Title: Cricetulus griseus Deoxyhypusine synthase (Dhps)

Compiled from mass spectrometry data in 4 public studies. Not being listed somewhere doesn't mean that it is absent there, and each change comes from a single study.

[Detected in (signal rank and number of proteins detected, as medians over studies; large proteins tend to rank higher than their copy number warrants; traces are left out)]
* CHO cells: rank 600 of 1100 (1 study)
* CHO-K1 cells: rank 1300 of 4400 (3 studies, 1100 to 3200)
* CHO-K1GS cells: rank 2600 of 4700 (1 study)